Title: 2,5-Dihydroxypyrazine

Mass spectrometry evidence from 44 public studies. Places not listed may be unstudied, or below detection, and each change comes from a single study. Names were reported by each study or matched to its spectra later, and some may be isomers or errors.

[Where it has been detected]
• liver (Mus musculus) — 6 studies
• blood serum (Mus musculus) — 4 studies
• blood plasma (Homo sapiens) — 3 studies
• heart (Mus musculus) — 3 studies
• cultured cells (Escherichia coli) — 2 studies
• blood plasma (Mus musculus) — 2 studies
• kidney (Mus musculus) — 2 studies
• bone marrow-derived macrophages (Mus musculus) — 2 studies
• cultured cells (Acinetobacter johnsonii) — 1 study
• cultured cells (Acinetobacter radioresistens) — 1 study
• bulb (Allium sativum) — 1 study
• inflorescence (Arabidopsis thaliana) — 1 study
• leaf (Arabidopsis thaliana) — 1 study
• root (Arabidopsis thaliana) — 1 study
• cultured cells (Auxenochlorella protothecoides) — 1 study
• blood plasma (Bos taurus) — 1 study
• uterine fluid (Bos taurus) — 1 study
• duodenum (Canis lupus familiaris) — 1 study
• ileum (Canis lupus familiaris) — 1 study
• colon (Canis lupus familiaris) — 1 study
• rectum (Canis lupus familiaris) — 1 study
• whole larvae (Centroptilum triangulifer) — 1 study
• whole body (Drosophila melanogaster) — 1 study
• head (Drosophila melanogaster) — 1 study
• feces (Felis catus) — 1 study
• fruit (Fragaria x ananassa) — 1 study
• MDA-MB-468 cells (Homo sapiens) — 1 study
• PC-3 cells (Homo sapiens) — 1 study
• K562 cells (Homo sapiens) — 1 study
• blood serum (Homo sapiens) — 1 study
• cerebellum (Homo sapiens) — 1 study
• inferior temporal gyrus (Homo sapiens) — 1 study
• HEK293 cells (Homo sapiens) — 1 study
• leaf (Lactuca sativa) — 1 study
• fruit (Malus domestica) — 1 study
• juvenile (Metacarcinus magister) — 1 study
• lung (Mus musculus) — 1 study
• cecal contents (Mus musculus with Clostridium sporogenes) — 1 study
• feces (Mus musculus with Clostridium sporogenes) — 1 study
• urine (Mus musculus) — 1 study
• cecal contents (Mus musculus with Bacteroides thetaiotaomicron with Clostridium sporogenes with Escherichia coli) — 1 study
• cecal contents (Mus musculus with Bacteroides thetaiotaomicron with Clostridium sporogenes with Escherichia coli with Clostridioides difficile) — 1 study
• skeletal muscle (Mus musculus) — 1 study
• brain (Mus musculus) — 1 study
• leaf (Ocimum basilicum) — 1 study
• whole plant (Oryza sativa) — 1 study
• duodenum (Rattus norvegicus) — 1 study
• ileum (Rattus norvegicus) — 1 study
• heart (Rattus norvegicus) — 1 study
• liver (Rattus norvegicus) — 1 study
• blood serum (Rattus norvegicus) — 1 study
• cultured cells (Saccharomyces cerevisiae) — 1 study
• cultured cells (Salmonella enterica) — 1 study
• fruit (Solanum lycopersicum) — 1 study
• feces (microbial community with Canis lupus familiaris) — 1 study

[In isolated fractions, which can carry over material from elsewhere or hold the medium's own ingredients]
• cultured cells, culture medium (Acinetobacter johnsonii) — 1 study
• cultured cells, culture medium (Acinetobacter radioresistens) — 1 study
• cultured cells, culture medium (Escherichia coli) — 1 study

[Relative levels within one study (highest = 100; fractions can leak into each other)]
• Canis lupus familiaris: duodenum 100, rectum 17, ileum 12, colon 10

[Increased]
• LPS + IFN-gamma (18 h) vs untreated, in wild-type cells, in bone marrow-derived macrophages from mice: 2.6× (n=4)
• LPS + IFN-gamma (18 h) vs untreated, in Hif1a knockout cells, in bone marrow-derived macrophages from mice: 2.1× (n=4)
• clindamycin with placebo (days 26-28) vs baseline, in feces of healthy adult domestic shorthair cats: 1.8× (n=8)
• clindamycin with placebo (end of 21-day treatment) vs baseline, in feces of healthy adult domestic shorthair research cats: 2.4× (n=4)

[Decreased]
• wild-type C. difficile R20291 infection vs uninfected, in cecal contents of gnotobiotic Swiss Webster mice colonized with B. thetaiotaomicron, C. sporogenes and E. coli: 1.9× (n=4)
• wild-type vs toxin-deficient C. difficile R20291 infection, in cecal contents of gnotobiotic Swiss Webster mice colonized with B. thetaiotaomicron, C. sporogenes and E. coli: 1.8× (n=5)
• ridA Rid2 Rid7 triple knockout vs wild type, in Salmonella enterica serovar Typhimurium cells grown in M9 minimal medium: 1.6× (n=6)
• ridA Rid2 Rid7 triple knockout vs wild type, in Salmonella enterica cells grown in M9 minimal medium: 2× (n=6)
• homocysteine medium (48 h) vs methionine medium, in human MDA-MB-468 breast cancer cells: 1.8× (n=4)

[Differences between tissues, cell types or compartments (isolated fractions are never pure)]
• ileum vs duodenum, in intestinal contents of healthy adult dogs: 7.9× lower (n=6)